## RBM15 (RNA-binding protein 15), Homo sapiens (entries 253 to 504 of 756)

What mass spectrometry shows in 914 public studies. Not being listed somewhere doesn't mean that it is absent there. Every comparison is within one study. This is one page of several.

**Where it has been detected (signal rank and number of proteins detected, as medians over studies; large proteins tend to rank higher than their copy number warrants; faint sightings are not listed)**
B-ALL cells; #1200 of 1800 (1 study)
pluripotent stem cell-derived neurons; #1700 of 4100 (1 study)
HSB-2 cells; #1600 of 3300 (1 study)
astrocytes (Homo sapiens with Severe acute respiratory syndrome coronavirus 2); #2000 of 5600 (1 study)
H4 cells; #2000 of 5100 (1 study)
A549 cells (Homo sapiens with Human adenovirus C serotype 5); #2100 of 5600 (1 study)
SiHa cells (Homo sapiens with Human papillomavirus type 16); #1700 of 3900 (1 study)
activated CD4+ T cells; #1600 of 3400 (1 study)
U-87 MG cells; #2400 of 7900 (2 studies, 1300 to 3600)
LPS141 cells; #2200 of 6600 (1 study)
pericytes (Homo sapiens with Severe acute respiratory syndrome coronavirus 2); #2200 of 6500 (1 study)
iPSC-derived microglia; #2300 of 6700 (2 studies, 1900 to 2600)
cerebral organoids; #2300 of 6800 (5 studies, 1300 to 3800)
MCF-7 cells; #2200 of 6400 (20 studies, middle half 1700 to 2500)
monocytes; #1700 of 3900 (1 study)
astrocytes; #2100 of 5600 (1 study)
lentoid bodies; #2600 of 8700 (1 study)
fibroblasts (Homo sapiens with human cytomegalovirus); #2300 of 6600 (1 study)
A549-ACE2 cells (Homo sapiens with Severe acute respiratory syndrome coronavirus 2); #2100 of 5700 (3 studies, 1600 to 3300)
HPAC cells; #2200 of 6100 (1 study)
LOUCY cells; #1700 of 3600 (1 study)
OCI-AML3 cells; #2000 of 5100 (2 studies, 1700 to 2300)
A549-hACE2 cells (Homo sapiens with Severe acute respiratory syndrome coronavirus 2); #2300 of 6700 (1 study)
CD4+CCR6+ T cells; #2000 of 5000 (1 study)
MV4-11 cells; #2300 of 6700 (5 studies, 1500 to 2400)
WM239A cells; #2400 of 7200 (1 study)
iPSC-derived astrocytes (Homo sapiens with JC polyomavirus); #2400 of 7600 (1 study)
BE(2)-C cells; #2400 of 7400 (1 study)
SUM159PT cells; #2100 of 5600 (5 studies, 1400 to 3600)
MCF10A cells; #2200 of 6300 (7 studies, 1600 to 3100)
Ewing sarcoma xenograft tumors (Homo sapiens with Mus musculus); #2100 of 5600 (1 study)
NT2-D1 cells; #2000 of 4800 (1 study)
SW480 cells; #2300 of 6700 (8 studies, middle half 1900 to 3300)
A-498 cells; #2100 of 5300 (2 studies, 2000 to 2200)
enteroids; #2300 of 6300 (1 study)
pericytes (Homo sapiens with Human immunodeficiency virus 1 with Severe acute respiratory syndrome coronavirus 2); #2300 of 6500 (1 study)
451Lu cells; #1800 of 4000 (1 study)
A549-hACE2 cells; #2300 of 6700 (1 study)
THP-1 macrophages; #2000 of 4900 (7 studies, 1300 to 3000)
CCRF-CEM cells; #1700 of 3600 (1 study)
C-28/I2 cells; #1800 of 3800 (1 study)
T47D cells; #2100 of 5600 (5 studies, 1400 to 2800)
Jurkat cells; #2300 of 6300 (16 studies, middle half 1800 to 2400)
RPMI-8226 cells; #2300 of 6200 (2 studies, 1100 to 3400)
MIA PaCa-2 cells; #2200 of 6100 (8 studies, middle half 1800 to 2500)
HaCaT cells (Homo sapiens with Human alphaherpesvirus 1); #2200 of 5800 (1 study)
neuroblastoma cells; #1800 of 3800 (1 study)
mobilized peripheral blood CD34+ cells; #2600 of 8300 (1 study)
RT-112 cells; #1500 of 2600 (1 study)
mesenchymal stem cells; #2400 of 6900 (2 studies, 1900 to 2900)
iPSC-derived endothelial cells; #2400 of 6700 (1 study)
Caco-2 cells (Homo sapiens with Severe acute respiratory syndrome coronavirus 2); #2100 of 5100 (4 studies, 1600 to 3100)
WM-266-4 cells; #1400 of 2500 (1 study)
colon cancer cells; #2300 of 6100 (1 study)
Caco-2 cells; #2100 of 5200 (3 studies, 1500 to 3000)
A375 cells; #2300 of 6000 (13 studies, middle half 2000 to 2500)
EGI-1 cells; #2200 of 5800 (1 study)
A549 cells (Homo sapiens with Simian adenovirus Y25 with Severe acute respiratory syndrome coronavirus 2); #2400 of 6400 (1 study)
MOLT-16 cells; #1700 of 3400 (1 study)
leukemic stem/progenitor cells; #2600 of 7800 (1 study)
U2OS cells; #2400 of 6500 (14 studies, middle half 2100 to 2400)
HepG2 cells; #2300 of 6200 (19 studies, middle half 1600 to 2700)
diffuse intrinsic pontine glioma cells; #1500 of 2600 (1 study)
metastatic pancreatic ductal adenocarcinoma tumor; #2500 of 7000 (1 study)
HK-2 cells (Homo sapiens with Severe acute respiratory syndrome coronavirus 2); #1900 of 4300 (1 study)
BT-474 cells; #2300 of 5800 (4 studies, 1700 to 2800)
MDA-MB-231 cells; #2100 of 4900 (30 studies, middle half 1800 to 2500)
skull bone marrow; #2000 of 4300 (1 study)
hTERT RPE-1 cells; #2600 of 7800 (2 studies, 2300 to 2900)
NBL-S cells; #1900 of 3900 (1 study)
hepatocytes; #2200 of 5200 (2 studies, 1900 to 2400)
PEER cells; #1700 of 3400 (1 study)
A549-ACE2 cells; #2300 of 5700 (3 studies, 1700 to 3200)
HT-29 cells; #2500 of 7100 (6 studies, 2100 to 3100)
iPSC-derived cardiomyocytes; #2400 of 6200 (5 studies, 1400 to 3600)
Calu-3 cells; #2600 of 7400 (2 studies, 1700 to 3500)
giant cell tumor of bone cells; #2500 of 7000 (1 study)
VCaP cells; #2400 of 6300 (2 studies, 2100 to 2700)
iPS cells; #1800 of 3400 (5 studies, 780 to 2200)
vertebra bone marrow; #2200 of 5400 (1 study)
bone marrow mesenchymal stem cells; #2600 of 7100 (1 study)
valve interstitial cells; #2700 of 7600 (1 study)
retinal pigment epithelium; #2600 of 7100 (1 study)
HFF-1 cells; #2200 of 5400 (3 studies, 1800 to 3300)
cortical organoids; #2100 of 4900 (4 studies, 1700 to 2900)
WaGa cells (Homo sapiens with Merkel cell polyomavirus); #2000 of 4200 (1 study)
epidermis; #1600 of 2600 (1 study)
adrenal gland; #2600 of 6900 (2 studies, 2400 to 2700)
ALL-SIL cells; #1800 of 3300 (1 study)
LGG275 astrocytoma cells; #2300 of 5300 (1 study)
imBMEP-A cells; #1800 of 3500 (1 study)
OCI cells; #1700 of 2900 (1 study)
lymphoma cell lines; #3000 of 9100 (1 study)
metastatic tumor; #1400 of 2100 (1 study)
ACH-3P cells; #1600 of 2600 (1 study)
LUHMES cells; #2200 of 4700 (2 studies, 1900 to 2400)
induced neurons; #2700 of 7600 (3 studies, 2300 to 2800)
HMy2.C1R cells; #2800 of 7700 (1 study)
iPSC-derived podocytes; #1800 of 3400 (1 study)
Huh7 xenograft tumor (Homo sapiens with Mus musculus); #2100 of 4400 (1 study)
BLM cells; #2800 of 7700 (1 study)
Huh1 cells; #2400 of 5900 (2 studies, 1400 to 3400)
SK-MEL-147 cells; #2800 of 8000 (1 study)
SCaBER cells; #2300 of 5400 (1 study)
DAOY cells; #2500 of 5900 (2 studies, 2300 to 2600)
PC-3 cells; #2600 of 6400 (9 studies, middle half 1900 to 3200)
HFF-1 cells (Homo sapiens with Human betaherpesvirus 5); #2300 of 5100 (1 study)
peripheral blood leukocytes; #2000 of 4100 (1 study)
A549 cells; #2600 of 6500 (23 studies, middle half 2200 to 3100)
kidney organoids; #2100 of 4200 (1 study)
brainstem organoids; #1800 of 3000 (1 study)
thymus; #1800 of 3100 (1 study)
lung tumor; #2600 of 6600 (3 studies, 2300 to 4700)
skull; #1900 of 3300 (1 study)
OECM-1 cells; #2600 of 6700 (1 study)
SK-MEL-2 cells; #2600 of 6600 (1 study)
DKFZ-BT40 cells; #2400 of 5600 (1 study)
ChiPS4 cells; #2000 of 3900 (1 study)
blastocyst; #2500 of 5800 (1 study)
tumor pericytes; #2400 of 5600 (1 study)
NCI-H838 cells; #1800 of 3100 (1 study)
LS1034 cells; #2900 of 7900 (1 study)
SW1463 cells; #3000 of 8600 (1 study)
melanoma; #2800 of 7300 (3 studies, 2400 to 4700)
glioma stem cells; #3000 of 8500 (2 studies, 2600 to 3400)
ovarian clear cell carcinoma cells; #2600 of 6100 (1 study)
HPAF-II cells; #1900 of 3400 (2 studies, 1300 to 2600)
foreskin fibroblasts; #2800 of 7200 (1 study)
liver spheroids; #2500 of 5900 (1 study)
HSC-6 cells; #1900 of 3200 (1 study)
dermal fibroblasts; #2600 of 6200 (4 studies, 1700 to 4100)
endometrium; #2100 of 4000 (1 study)
patient-derived glioblastoma cells; #2100 of 4100 (1 study)
SCC-25 cells; #1900 of 3300 (1 study)
pancreatic cancer cells; #2600 of 6300 (3 studies, 570 to 2800)
induced hepatocytes; #2500 of 5900 (1 study)
THP-1 cells (Homo sapiens with Mycobacterium marinum); #1800 of 3100 (1 study)
A673 cells; #2600 of 5900 (2 studies, 2400 to 2700)
bronchial epithelial cells; #2200 of 4600 (2 studies, 2000 to 2500)
pancreatic islets; #2300 of 4700 (3 studies, 2300 to 3600)
iPSC-derived midbrain progenitor cells; #2700 of 6700 (1 study)
DU145 cells; #2600 of 6200 (2 studies)
SK-N-SH cells (Homo sapiens with Severe acute respiratory syndrome coronavirus 2); #2300 of 4600 (1 study)
intrahepatic cholangiocarcinoma cell lines; #1700 of 2700 (1 study)
skin tumor; #2700 of 6500 (1 study)
intestine; #1700 of 2600 (1 study)
A1847 cells; #2200 of 4400 (1 study)
DLD-1 cells; #2100 of 3800 (9 studies, middle half 1700 to 2400)
QBI-293 cells; #2800 of 7000 (1 study)
prostate tumor orthograft (Homo sapiens with Mus musculus); #1800 of 3000 (1 study)
T cells; #2300 of 4600 (4 studies, 1500 to 2500)
RERF-LC-KJ cells; #1900 of 3300 (1 study)
HFFF2 cells; #2800 of 6700 (1 study)
naive pluripotent stem cells; #2200 of 4300 (1 study)
AsPC-1 cells; #2800 of 6700 (1 study)
neuroepithelial stem cells; #1900 of 3200 (1 study)
neurons; #2600 of 5800 (1 study)
dermal microvascular endothelial cells; #2800 of 6700 (2 studies)
CuFi-5 cells; #2100 of 3700 (1 study)
double-positive cells; #2600 of 5800 (1 study)
RPTEC/TERT1 cells; #2200 of 4000 (1 study)
skeletal muscle fibers; #2000 of 3200 (1 study)
kidney tubulointerstitium; #2900 of 6800 (1 study)
urothelial tumoroids; #2100 of 3800 (1 study)
pancreas; #2700 of 6200 (3 studies, 2200 to 2900)
HEL cells; #2600 of 5500 (1 study)
H441 cells; #3100 of 7700 (2 studies)
SU-DIPGXIII cells; #1800 of 2600 (1 study)
bronchial epithelial cells (Homo sapiens with Severe acute respiratory syndrome-related coronavirus); #2600 of 5400 (1 study)
A549 cells (Homo sapiens with Severe acute respiratory syndrome coronavirus 2); #2700 of 6000 (2 studies, 2500 to 2900)
hematopoietic stem cells; #2100 of 3500 (1 study)
MKL-1 cells (Homo sapiens with Merkel cell polyomavirus); #2200 of 3900 (1 study)
skin; #2500 of 5000 (2 studies)
2-cell embryo; #2800 of 6100 (1 study)
exocrine pancreas parenchyma; #2700 of 5900 (1 study)
LNCaP cells; #2700 of 6000 (7 studies, 1300 to 3400)
HaCaT cells; #2700 of 5800 (5 studies, 1500 to 3000)
brain endothelial cells; #3300 of 8500 (1 study)
kidney; #1900 of 2900 (1 study)
A549 cells (Homo sapiens with Influenza A virus); #3000 of 7100 (4 studies, 1500 to 3400)
NCI-H2030 cells; #2700 of 5600 (2 studies, 2200 to 3200)
KM12L4a cells; #2700 of 5600 (1 study)
colorectal cancer organoids; #2800 of 6300 (2 studies, 1800 to 3800)
aortic endothelial cells; #3300 of 8600 (1 study)
BxPC-3 cells; #2100 of 3400 (2 studies)
osteoblasts; #3000 of 7100 (1 study)
HepAD38 cells; #2400 of 4400 (1 study)
SKOV3-IP1 cells; #2800 of 6300 (1 study)
ECRF24 cells; #2100 of 3300 (1 study)
esophagus; #2800 of 5900 (2 studies, 2200 to 3400)
coronary artery endothelial cells; #2500 of 4800 (2 studies, 1700 to 3300)
iPSC-derived neurons; #3000 of 6800 (6 studies, 1500 to 4600)
SQ20B cells; #2100 of 3200 (1 study)
granulosa cells; #2600 of 5200 (2 studies, 2000 to 3200)
placental villi; #2100 of 3200 (1 study)
iPSC-derived astrocytes; #3000 of 6800 (4 studies, 930 to 3600)
telencephalic organoids; #2800 of 5900 (1 study)
AC16 cells (Homo sapiens with Severe acute respiratory syndrome coronavirus 2); #2400 of 4400 (1 study)
AML blasts; #2800 of 5800 (2 studies, 1800 to 3700)
bronchial epithelial cells (Homo sapiens with Severe acute respiratory syndrome coronavirus 2); #2700 of 5400 (1 study)
CD34+ bone marrow cells; #2300 of 4100 (1 study)
SK-OV-3 cells; #2400 of 4400 (2 studies, 2200 to 2700)
CD8+ T cell clones; #2000 of 2800 (1 study)
synovial fibroblasts; #2800 of 6000 (1 study)
MFM223 and MDA-MB-231 cells; #3100 of 6900 (1 study)
cancer-associated fibroblasts; #3000 of 6700 (2 studies, 2100 to 4000)
GSC456 glioblastoma stem cells; #3100 of 7000 (1 study)
kidney endothelial cells; #3400 of 8500 (1 study)
Caki-1 cells; #2200 of 3400 (1 study)
kidney tubules; #2600 of 5000 (1 study)
cholangiocytes; #3200 of 7500 (1 study)
lung endothelial cells; #3500 of 8500 (1 study)
HUVEC; #3000 of 6500 (5 studies, 2800 to 3100)
SK-N-SH cells; #2200 of 3300 (1 study)
2102Ep cells; #2100 of 3200 (1 study)
SeAx cells; #2200 of 3500 (1 study)
bone marrow mesenchymal stromal cells; #2900 of 5800 (1 study)
BeWo b30 cells; #2400 of 4000 (1 study)
NCI-H1975 cells; #3400 of 7900 (1 study)
NLF cells; #2300 of 3600 (1 study)
HFFF-TERT fibroblasts; #3200 of 6900 (2 studies, 3000 to 3300)
HFFF-TERT fibroblasts (Homo sapiens with Vaccinia virus); #3200 of 6900 (2 studies, 3000 to 3400)
JSQ-3 cells; #2200 of 3300 (1 study)
differentiated neurons; #2200 of 3200 (1 study)
CD4+ CAR-T cells; #2700 of 5100 (1 study)
hepatic stellate cells; #3100 of 6400 (1 study)
ovarian tumor; #3300 of 7300 (3 studies, 2200 to 4200)
pelvis; #2900 of 5400 (1 study)
stem cell-derived islets; #2600 of 4700 (1 study)
MRC-5 cells (Homo sapiens with Simian adenovirus Y25 with Severe acute respiratory syndrome coronavirus 2); #3000 of 5900 (1 study)
Capan-2 cells; #2700 of 4900 (1 study)
monocyte-derived macrophages; #3000 of 5900 (3 studies, 2400 to 4100)
HFFF-TERT fibroblasts (Homo sapiens with human cytomegalovirus); #3000 of 5800 (1 study)
SK-N-BE(2)-C cells; #2700 of 4700 (1 study)
SK-N-SH cells (Homo sapiens with Japanese encephalitis virus); #2200 of 3200 (1 study)
bladder cancer cell lines; #2700 of 4900 (1 study)
skin fibroblasts; #2900 of 5700 (3 studies, 1700 to 4000)
intestinal organoid monolayers (Homo sapiens with microbial community); #3100 of 6300 (1 study)
EBC-1 cells; #3300 of 7100 (1 study)
cardiac endothelial cells; #3600 of 8400 (1 study)
myotubes; #2700 of 4800 (1 study)
dentate gyrus; #2800 of 4900 (1 study)
liver endothelial cells; #3600 of 8400 (1 study)
oral squamous cell carcinoma; #2700 of 4600 (1 study)
dermal lymphatic endothelial cells; #2700 of 4600 (1 study)
AGS cells; #2900 of 5300 (3 studies, 1800 to 2900)
patient-derived tumoroids; #3200 of 6600 (1 study)
cerebral cortex; #3000 of 5600 (1 study)
SW48 cells; #2300 of 3400 (1 study)
iPSC-derived macrophages; #3400 of 7200 (2 studies)
vertebra; #3000 of 5700 (1 study)
LS174T cells; #3100 of 6000 (1 study)